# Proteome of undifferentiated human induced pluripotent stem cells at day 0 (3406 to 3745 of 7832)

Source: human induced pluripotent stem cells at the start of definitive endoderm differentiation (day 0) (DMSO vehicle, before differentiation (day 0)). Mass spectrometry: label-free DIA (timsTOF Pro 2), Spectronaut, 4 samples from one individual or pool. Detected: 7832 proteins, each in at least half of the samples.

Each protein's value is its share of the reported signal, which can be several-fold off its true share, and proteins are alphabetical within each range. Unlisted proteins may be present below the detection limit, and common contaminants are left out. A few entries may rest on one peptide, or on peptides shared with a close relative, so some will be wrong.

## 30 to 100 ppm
ATP-binding cassette sub-family D member 3 (ABCD3) [P28288]; Tyrosine-protein kinase ABL1 (ABL1) [P00519]; Alpha-actinin-2 (ACTN2) [P35609]; Actin-related protein 10 (ACTR10) [Q9NZ32]; Adenosine kinase (ADK) [P55263]; ADP-ribosylhydrolase ARH3 (ADPRS) [Q9NX46]; Allograft inflammatory factor 1-like (AIF1L) [Q9BQI0]; Adenylate kinase isoenzyme 6 (AK6) [Q9Y3D8]; A-kinase anchor protein 17A (AKAP17A) [Q02040]; Chitobiosyldiphosphodolichol beta-mannosyltransferase (ALG1) [Q9BT22]; Aminomethyltransferase, mitochondrial (AMT) [P48728]; Anaphase-promoting complex subunit 1 (ANAPC1) [Q9H1A4]; Ankyrin repeat and MYND domain-containing protein 2 (ANKMY2) [Q8IV38]; Serine/threonine-protein phosphatase 6 regulatory ankyrin repeat subunit A (ANKRD28) [O15084]; Anoctamin-10 (ANO10) [Q9NW15]; Anoctamin-6 (ANO6) [Q4KMQ2]; AP-3 complex subunit sigma-1 (AP3S1) [Q92572]; DNA dC->dU-editing enzyme APOBEC-3C (APOBEC3C) [Q9NRW3]; Arf-GAP with Rho-GAP domain, ANK repeat and PH domain-containing protein 3 (ARAP3) [Q8WWN8]; Rho guanine nucleotide exchange factor 10 (ARHGEF10) [O15013]; Armadillo repeat-containing protein 10 (ARMC10) [Q8N2F6]; cAMP-regulated phosphoprotein 19 (ARPP19) [P56211]; Arrestin domain-containing protein 1 (ARRDC1) [Q8N5I2]; Ubiquitin-like modifier-activating enzyme ATG7 (ATG7) [O95352]; Serine-protein kinase ATM (ATM) [Q13315]; ATPase inhibitor, mitochondrial (ATP5IF1) [Q9UII2]; Methylglutaconyl-CoA hydratase, mitochondrial (AUH) [Q13825].
Aurora kinase A (AURKA) [O14965]; Small ribosomal subunit protein mS38 (AURKAIP1) [Q9NWT8]; Tyrosine-protein kinase BAZ1B (BAZ1B) [Q9UIG0]; Bromodomain adjacent to zinc finger domain protein 2A (BAZ2A) [Q9UIF9]; B-cell CLL/lymphoma 7 protein family member C (BCL7C) [Q8WUZ0]; RecQ-like DNA helicase BLM (BLM) [P54132]; Biorientation of chromosomes in cell division protein 1-like 1 (BOD1L1) [Q8NFC6]; Integrator complex assembly factor BRAT1 (BRAT1) [Q6PJG6]; UPF0696 protein C11orf68 (C11orf68) [Q9H3H3]; Glycoprotein-N-acetylgalactosamine 3-beta-galactosyltransferase 1 (C1GALT1) [Q9NS00]; Uncharacterized protein C1orf226 (C1orf226) [A1L170]; Mitochondrial protein C2orf69 (C2orf69) [Q8N8R5]; UPF0489 protein C5orf22 (C5orf22) [Q49AR2]; Uncharacterized protein C8orf48 (C8orf48) [Q96LL4]; Carbonic anhydrase 2 (CA2) [P00918]; Calcium-binding protein 5 (CABP5) [Q9NP86]; Calcium/calmodulin-dependent protein kinase type II subunit delta (CAMK2D) [Q13557]; Cytosolic arginine sensor for mTORC1 subunit 2 (CASTOR2) [A6NHX0]; Core-binding factor subunit beta (CBFB) [Q13951]; Coiled-coil domain-containing protein 137 (CCDC137) [Q6PK04]; Coiled-coil domain-containing protein 174 (CCDC174) [Q6PII3]; Coiled-coil domain-containing protein 25 (CCDC25) [Q86WR0]; Coiled-coil domain-containing protein 43 (CCDC43) [Q96MW1]; Thyroid transcription factor 1-associated protein 26 (CCDC59) [Q9P031]; Cyclin-L1 (CCNL1) [Q9UK58]; CD276 antigen (CD276) [Q5ZPR3]; Cell division cycle protein 20 homolog (CDC20) [Q12834].
Pre-mRNA-processing factor 17 (CDC40) [O60508]; Cell division control protein 6 homolog (CDC6) [Q99741]; Borealin (CDCA8) [Q53HL2]; Centromere protein N (CENPN) [Q96H22]; Centrosomal protein of 290 kDa (CEP290) [O15078]; Cholinephosphotransferase 1 (CHPT1) [Q8WUD6]; Protein Churchill (CHURC1) [Q8WUH1]; Cytoskeleton-associated protein 2 (CKAP2) [Q8WWK9]; Cyclin-dependent kinases regulatory subunit 1 (CKS1B) [P61024]; Cyclin-dependent kinases regulatory subunit 2 (CKS2) [P33552]; Dual specificity protein kinase CLK3 (CLK3) [P49761]; Polyribonucleotide 5'-hydroxyl-kinase Clp1 (CLP1) [Q92989]; COX assembly mitochondrial protein 2 homolog (CMC2) [Q9NRP2]; UMP-CMP kinase (CMPK1) [P30085]; Cytochrome c oxidase assembly factor 7 (COA7) [Q96BR5]; Collagen alpha-1(I) chain (COL1A1) [P02452]; COP9 signalosome complex subunit 7a (COPS7A) [Q9UBW8]; Coronin-7 (CORO7) [P57737]; Cytokine receptor-like factor 3 (CRLF3) [Q8IUI8]; RNA polymerase-associated protein CTR9 homolog (CTR9) [Q6PD62]; Procathepsin L (CTSL) [P07711]; Cullin-4A (CUL4A) [Q13619]; Cullin-4B (CUL4B) [Q13620]; CYFIP-related Rac1 interactor B (CYRIB) [Q9NUQ9]; Netrin receptor DCC (DCC) [P43146]; m7GpppX diphosphatase (DCPS) [Q96C86]; ATP-dependent RNA helicase DDX55 (DDX55) [Q8NHQ9].
Sphingolipid delta(4)-desaturase DES1 (DEGS1) [O15121]; DEP domain-containing protein 1B (DEPDC1B) [Q8WUY9]; Dehydrogenase/reductase SDR family member 4 (DHRS4) [Q9BTZ2]; Dehydrogenase/reductase SDR family member 7B (DHRS7B) [Q6IAN0]; Disks large homolog 5 (DLG5) [Q8TDM6]; Protein kintoun (DNAAF2) [Q9NVR5]; Developmental pluripotency-associated protein 2 (DPPA2) [Q7Z7J5]; Probable rRNA-processing protein EBP2 (EBNA1BP2) [Q99848]; Enoyl-CoA delta isomerase 2 (ECI2) [O75521]; Early endosome antigen 1 (EEA1) [Q15075]; EEF1A lysine methyltransferase 4 (EEF1AKMT4) [P0DPD7]; EEIG family member 2 (EEIG2) [Q5T8I3]; Translation initiation factor eIF2B subunit alpha (EIF2B1) [Q14232]; Very long chain fatty acid elongase 5 (ELOVL5) [Q9NYP7]; BRCA2-interacting transcriptional repressor EMSY (EMSY) [Q7Z589]; Ephrin type-A receptor 5 (EPHA5) [P54756]; Ephrin type-B receptor 3 (EPHB3) [P54753]; Endoplasmic reticulum aminopeptidase 1 (ERAP1) [Q9NZ08]; S-formylglutathione hydrolase (ESD) [P10768]; ESF1 homolog (ESF1) [Q9H501]; Exocyst complex component 1 (EXOC1) [Q9NV70]; NADPH:adrenodoxin oxidoreductase, mitochondrial (FDXR) [P22570]; Four and a half LIM domains protein 1 (FHL1) [Q13642]; FH1/FH2 domain-containing protein 1 (FHOD1) [Q9Y613]; Protein farnesyltransferase/geranylgeranyltransferase type-1 subunit alpha (FNTA) [P49354]; Alpha-ketoglutarate-dependent dioxygenase FTO (FTO) [Q9C0B1]; tRNA (cytidine(32)/guanosine(34)-2'-O)-methyltransferase (FTSJ1) [Q9UET6].
Neuromodulin (GAP43) [P17677]; Glutamine amidotransferase-like class 1 domain-containing protein 1 (GATD1) [Q8NB37]; Golgi-specific brefeldin A-resistance guanine nucleotide exchange factor 1 (GBF1) [Q92538]; ADP-ribosylation factor-binding protein GGA3 (GGA3) [Q9NZ52]; Glycerol kinase (GK) [P32189]; Bifunctional UDP-N-acetylglucosamine 2-epimerase/N-acetylmannosamine kinase (GNE) [Q9Y223]; Guanine nucleotide-binding protein G(I)/G(S)/G(O) subunit gamma-5 (GNG5) [P63218]; Golgi integral membrane protein 4 (GOLIM4) [O00461]; Glycerol-3-phosphate acyltransferase 3 (GPAT3) [Q53EU6]; G patch domain-containing protein 4 (GPATCH4) [Q5T3I0]; Gasdermin-D (GSDMD) [P57764]; Eukaryotic peptide chain release factor GTP-binding subunit ERF3B (GSPT2) [Q8IYD1]; Transcription initiation factor IIA subunit 1 (GTF2A1) [P52655]; Guanylate kinase (GUK1) [Q16774]; Beta-glucuronidase (GUSB) [P08236]; Histone H1.0 (H1-0) [P07305]; HAUS augmin-like complex subunit 1 (HAUS1) [Q96CS2]; HAUS augmin-like complex subunit 8 (HAUS8) [Q9BT25]; 5'-deoxynucleotidase HDDC2 (HDDC2) [Q7Z4H3]; HEAT repeat-containing protein 6 (HEATR6) [Q6AI08]; HIRA-interacting protein 3 (HIRIP3) [Q9BW71]; Abasic site processing protein HMCES (HMCES) [Q96FZ2]; 3-hydroxy-3-methylglutaryl-coenzyme A reductase (HMGCR) [P04035]; Protein Hook homolog 1 (HOOK1) [Q9UJC3]; Heparan sulfate 2-O-sulfotransferase 1 (HS2ST1) [Q7LGA3]; Hydroxysteroid dehydrogenase-like protein 2 (HSDL2) [Q6YN16]; Serine protease HTRA2, mitochondrial (HTRA2) [O43464].
Insulin-like growth factor-binding protein 3 (IGFBP3) [P17936]; U3 small nucleolar ribonucleoprotein protein IMP4 (IMP4) [Q96G21]; Insulin receptor (INSR) [P06213]; Integrator complex subunit 13 (INTS13) [Q9NVM9]; Importin-13 (IPO13) [O94829]; Integrin alpha-2 (ITGA2) [P17301]; Protein Jade-1 (JADE1) [Q6IE81]; Junctional adhesion molecule C (JAM3) [Q9BX67]; Bifunctional arginine demethylase and lysyl-hydroxylase JMJD6 (JMJD6) [Q6NYC1]; Histone acetyltransferase KAT8 (KAT8) [Q9H7Z6]; Kelch repeat and BTB domain-containing protein 3 (KBTBD3) [Q8NAB2]; Keratinocyte-associated transmembrane protein 2 (KCT2) [Q8NC54]; Lysine-specific demethylase 5B (KDM5B) [Q9UGL1]; Kinesin light chain 1 (KLC1) [Q07866]; La-related protein 4B (LARP4B) [Q92615]; La-related protein 7 (LARP7) [Q4G0J3]; Leukocyte receptor cluster member 8 (LENG8) [Q96PV6]; Galectin-3-binding protein (LGALS3BP) [Q08380]; Legumain (LGMN) [Q99538]; LLGL scribble cell polarity complex component 2 (LLGL2) [Q6P1M3]; VIP36-like protein (LMAN2L) [Q9H0V9]; Leucine-rich repeat-containing protein 20 (LRRC20) [Q8TCA0]; E3 ubiquitin-protein ligase listerin (LTN1) [O94822]; Lysophospholipase-like protein 1 (LYPLAL1) [Q5VWZ2]; Complex III assembly factor LYRM7 (LYRM7) [Q5U5X0]; Core histone macro-H2A.2 (MACROH2A2) [Q9P0M6]; Beta-mannosidase (MANBA) [O00462].
Mitogen-activated protein kinase kinase kinase 5 (MAP3K5) [Q99683]; MBT domain-containing protein 1 (MBTD1) [Q05BQ5]; DNA helicase MCM8 (MCM8) [Q9UJA3]; Mediator of RNA polymerase II transcription subunit 14 (MED14) [O60244]; Mediator of RNA polymerase II transcription subunit 16 (MED16) [Q9Y2X0]; Mediator of RNA polymerase II transcription subunit 30 (MED30) [Q96HR3]; tRNA N(3)-cytidine methyltransferase METTL2B (METTL2B) [Q6P1Q9]; Alpha-1,6-mannosyl-glycoprotein 2-beta-N-acetylglucosaminyltransferase (MGAT2) [Q10469]; Microsomal glutathione S-transferase 2 (MGST2) [Q99735]; Mid1-interacting protein 1 (MID1IP1) [Q9NPA3]; Ubiquitin carboxyl-terminal hydrolase MINDY-2 (MINDY2) [Q8NBR6]; Ubiquitin carboxyl-terminal hydrolase MINDY-3 (MINDY3) [Q9H8M7]; Muskelin (MKLN1) [Q9UL63]; 55 kDa erythrocyte membrane protein (MPP1) [Q00013]; Large ribosomal subunit protein uL2m (MRPL2) [Q5T653]; Large ribosomal subunit protein bL20m (MRPL20) [Q9BYC9]; Large ribosomal subunit protein mL48 (MRPL48) [Q96GC5]; Large ribosomal subunit protein mL53 (MRPL53) [Q96EL3]; Small ribosomal subunit protein uS10m (MRPS10) [P82664]; Small ribosomal subunit protein uS15m (MRPS15) [P82914]; Small ribosomal subunit protein mS26 (MRPS26) [Q9BYN8]; Small ribosomal subunit protein bS1m (MRPS28) [Q9Y2Q9]; Small ribosomal subunit protein mS33 (MRPS33) [Q9Y291]; Small ribosomal subunit protein uS5m (MRPS5) [P82675]; DNA mismatch repair protein Msh3 (MSH3) [P20585]; 5-formyltetrahydrofolate cyclo-ligase (MTHFS) [P49914]; Phosphatidylinositol-3,5-bisphosphate 3-phosphatase MTMR14 (MTMR14) [Q8NCE2].
Matrix-remodeling-associated protein 5 (MXRA5) [Q9NR99]; N-alpha-acetyltransferase 30 (NAA30) [Q147X3]; Nibrin (NBN) [O60934]; NCK-interacting protein with SH3 domain (NCKIPSD) [Q9NZQ3]; NEDD4 family-interacting protein 1 (NDFIP1) [Q9BT67]; Ribosome quality control complex subunit NEMF (NEMF) [O60524]; Nucleolus and neural progenitor protein (NEPRO) [Q6NW34]; NHL repeat-containing protein 2 (NHLRC2) [Q8NBF2]; Protein NipSnap homolog 2 (NIPSNAP2) [O75323]; Deaminated glutathione amidase (NIT1) [Q86X76]; 60S ribosomal export protein NMD3 (NMD3) [Q96D46]; Nucleoside diphosphate kinase, mitochondrial (NME4) [O00746]; Nucleolar protein 10 (NOL10) [Q9BSC4]; Nucleolar protein 6 (NOL6) [Q9H6R4]; Neuroplastin (NPTN) [Q9Y639]; 5'(3')-deoxyribonucleotidase, cytosolic type (NT5C) [Q8TCD5]; Cytosolic 5'-nucleotidase 3A (NT5C3A) [Q9H0P0]; Origin recognition complex subunit 4 (ORC4) [O43929]; Oxysterol-binding protein-related protein 3 (OSBPL3) [Q9H4L5]; Osteoclast-stimulating factor 1 (OSTF1) [Q92882]; Oxidation resistance protein 1 (OXR1) [Q8N573]; Prolyl 3-hydroxylase 3 (P3H3) [Q8IVL6]; Protein PALS1 (PALS1) [Q8N3R9]; PAX3- and PAX7-binding protein 1 (PAXBP1) [Q9Y5B6]; PAX-interacting protein 1 (PAXIP1) [Q6ZW49]; cGMP-specific 3',5'-cyclic phosphodiesterase (PDE5A) [O76074]; Prefoldin subunit 4 (PFDN4) [Q9NQP4].
6-phosphofructo-2-kinase/fructose-2,6-bisphosphatase 4 (PFKFB4) [Q16877]; Geranylgeranyl transferase type-1 subunit beta (PGGT1B) [P53609]; PH-interacting protein (PHIP) [Q8WWQ0]; GPI-anchor transamidase component PIGT (PIGT) [Q969N2]; Protein PIMREG (PIMREG) [Q9BSJ6]; Phosphatidylinositol 5-phosphate 4-kinase type-2 alpha (PIP4K2A) [P48426]; Phosphatidylinositol transfer protein alpha isoform (PITPNA) [Q00169]; Plakophilin-2 (PKP2) [Q99959]; Phospholipid phosphatase 2 (PLPP2) [O43688]; Phospholipid transfer protein (PLTP) [P55058]; PMS1 protein homolog 1 (PMS1) [P54277]; Protein O-glucosyltransferase 1 (POGLUT1) [Q8NBL1]; DNA-directed RNA polymerase II subunit RPB9 (POLR2I) [P36954]; DNA-directed RNA polymerase II subunit GRINL1A (POLR2M) [P0CAP2]; Suppressor of SWI4 1 homolog (PPAN) [Q9NQ55]; Polyglutamine-binding protein 1 (PQBP1) [O60828]; Inactive tyrosine-protein kinase PRAG1 (PRAG1) [Q86YV5]; cAMP-dependent protein kinase catalytic subunit beta (PRKACB) [P22694]; Protein kinase C alpha type (PRKCA) [P17252]; Serine/threonine-protein kinase D2 (PRKD2) [Q9BZL6]; cAMP-dependent protein kinase catalytic subunit PRKX (PRKX) [P51817]; Proline dehydrogenase 1, mitochondrial (PRODH) [O43272]; Serine/threonine-protein kinase PRP4 homolog (PRP4K) [Q13523]; 26S proteasome non-ATPase regulatory subunit 10 (PSMD10) [O75832]; Phosphatidylglycerophosphatase and protein-tyrosine phosphatase 1 (PTPMT1) [Q8WUK0]; Pituitary tumor-transforming gene 1 protein-interacting protein (PTTG1IP) [P53801]; tRNA pseudouridine(38/39) synthase (PUS3) [Q9BZE2].
Pyrroline-5-carboxylate reductase 2 (PYCR2) [Q96C36]; Transcriptional regulator QRICH1 (QRICH1) [Q2TAL8]; Ras-related protein Rab-19 (RAB19) [A4D1S5]; Ras-related protein Rab-3B (RAB3B) [P20337]; Prenylated Rab acceptor protein 1 (RABAC1) [Q9UI14]; Rab GTPase-activating protein 1 (RABGAP1) [Q9Y3P9]; Geranylgeranyl transferase type-2 subunit alpha (RABGGTA) [Q92696]; Geranylgeranyl transferase type-2 subunit beta (RABGGTB) [P53611]; Rac GTPase-activating protein 1 (RACGAP1) [Q9H0H5]; Ras-related protein Rap-2b (RAP2B) [P61225]; Probable arginine--tRNA ligase, mitochondrial (RARS2) [Q5T160]; Putative RNA-binding protein 15B (RBM15B) [Q8NDT2]; RNA-binding protein 42 (RBM42) [Q9BTD8]; Chaperone Ric-8B (RIC8B) [Q9NVN3]; RING-box protein 2 (RNF7) [Q9UBF6]; mRNA-capping enzyme (RNGTT) [O60942]; Ribosomal RNA processing protein 1 homolog A (RRP1) [P56182]; RNA 3'-terminal phosphate cyclase (RTCA) [O00442]; Protein S100-A4 (S100A4) [P26447]; Deoxynucleoside triphosphate triphosphohydrolase SAMHD1 (SAMHD1) [Q9Y3Z3]; Lathosterol oxidase (SC5D) [O75845]; Secretory carrier-associated membrane protein 1 (SCAMP1) [O15126]; Secretory carrier-associated membrane protein 4 (SCAMP4) [Q969E2]; Protein sidekick-2 (SDK2) [Q58EX2]; Translocation protein SEC62 (SEC62) [Q99442]; Septin-6 (SEPTIN6) [Q14141]; N-sulphoglucosamine sulphohydrolase (SGSH) [P51688].
SH3KBP1-binding protein 1 (SHKBP1) [Q8TBC3]; Sedoheptulokinase (SHPK) [Q9UHJ6]; NAD-dependent protein deacylase sirtuin-5, mitochondrial (SIRT5) [Q9NXA8]; NAD-dependent protein deacylase sirtuin-6 (SIRT6) [Q8N6T7]; Homeobox protein SIX4 (SIX4) [Q9UIU6]; SKI/DACH domain-containing protein 1 (SKIDA1) [Q1XH10]; Long-chain fatty acid transport protein 2 (SLC27A2) [O14975]; High affinity copper uptake protein 1 (SLC31A1) [O15431]; Large neutral amino acids transporter small subunit 2 (SLC7A8) [Q9UHI5]; SWI/SNF-related matrix-associated actin-dependent regulator of chromatin subfamily A-like protein 1 (SMARCAL1) [Q9NZC9]; Essential MCU regulator, mitochondrial (SMDT1) [Q9H4I9]; Acid sphingomyelinase-like phosphodiesterase 3b (SMPDL3B) [Q92485]; SNARE-associated protein Snapin (SNAPIN) [O95295]; Beta-synuclein (SNCB) [Q16143]; Sorting nexin-33 (SNX33) [Q8WV41]; Sortilin (SORT1) [Q99523]; Kinetochore protein Spc25 (SPC25) [Q9HBM1]; RNA polymerase II subunit A C-terminal domain phosphatase SSU72 (SSU72) [Q9NP77]; Cohesin subunit SA-2 (STAG2) [Q8N3U4]; STAM-binding protein (STAMBP) [O95630]; Serine/threonine-protein kinase 35 (STK35) [Q8TDR2]; Serine/threonine-protein kinase 4 (STK4) [Q13043]; Syntaxin-binding protein 1 (STXBP1) [P61764]; Polycomb protein SUZ12 (SUZ12) [Q15022]; TATA box-binding protein-like 1 (TBPL1) [P62380]; Transcription factor 7-like 2 (TCF7L2) [Q9NQB0]; Tyrosyl-DNA phosphodiesterase 2 (TDP2) [O95551].
Telomere length regulation protein TEL2 homolog (TELO2) [Q9Y4R8]; Telomeric repeat-binding factor 1 (TERF1) [P54274]; Homeobox protein TGIF1 (TGIF1) [Q15583]; Trimethylguanosine synthase (TGS1) [Q96RS0]; tRNA (32-2'-O)-methyltransferase regulator THADA (THADA) [Q6YHU6]; tRNA (guanine(6)-N(2))-methyltransferase THUMP3 (THUMPD3) [Q9BV44]; Mitochondrial import inner membrane translocase subunit Tim10 (TIMM10) [P62072]; TIP41-like protein (TIPRL) [O75663]; Bax inhibitor 1 (TMBIM6) [P55061]; Transmembrane protein 223 (TMEM223) [A0PJW6]; Tenascin (TNC) [P24821]; Apoptosis-stimulating of p53 protein 2 (TP53BP2) [Q13625]; EKC/KEOPS complex subunit TPRKB (TPRKB) [Q9Y3C4]; Trafficking protein particle complex subunit 2 (TRAPPC2/TRAPPC2B) [P0DI81]; Trafficking protein particle complex subunit 4 (TRAPPC4) [Q9Y296]; Trafficking protein particle complex subunit 8 (TRAPPC8) [Q9Y2L5]; E3 ubiquitin/ISG15 ligase TRIM25 (TRIM25) [Q14258]; Probable E3 ubiquitin-protein ligase TRIML2 (TRIML2) [Q8N7C3]; tRNA-splicing endonuclease subunit Sen34 (TSEN34) [Q9BSV6]; Ubiquitin-conjugating enzyme E2 C (UBE2C) [O00762]; Ubiquitin domain-containing protein UBFD1 (UBFD1) [O14562]; Ubiquitin-like protein 4A (UBL4A) [P11441]; Ubinuclein-2 (UBN2) [Q6ZU65]; Ufm1-specific protease 2 (UFSP2) [Q9NUQ7]; Probable U3 small nucleolar RNA-associated protein 11 (UTP11) [Q9Y3A2]; U3 small nucleolar RNA-associated protein 25 homolog (UTP25) [Q68CQ4]; Vascular endothelial zinc finger 1 (VEZF1) [Q14119].
Villin-1 (VIL1) [P09327]; Vacuolar protein sorting-associated protein 16 homolog (VPS16) [Q9H269]; Wings apart-like protein homolog (WAPL) [Q7Z5K2]; WD repeat-containing protein 3 (WDR3) [Q9UNX4]; Protein Wiz (WIZ) [O95785]; Serine/threonine-protein kinase WNK1 (WNK1) [Q9H4A3]; Exportin-4 (XPO4) [Q9C0E2]; Xyloside xylosyltransferase 1 (XXYLT1) [Q8NBI6]; Transcriptional coactivator YAP1 (YAP1) [P46937]; Tyrosine--tRNA ligase, mitochondrial (YARS2) [Q9Y2Z4]; Zinc finger C3HC-type protein 1 (ZC3HC1) [Q86WB0]; E3 SUMO-protein ligase ZNF451 (ZNF451) [Q9Y4E5]; Zinc finger protein 483 (ZNF483) [Q8TF39]; Zinc finger protein 512 (ZNF512) [Q96ME7]; Protein ZNRD2 (ZNRD2) [O60232]; Zinc finger and SCAN domain-containing protein 10 (ZSCAN10) [Q96SZ4].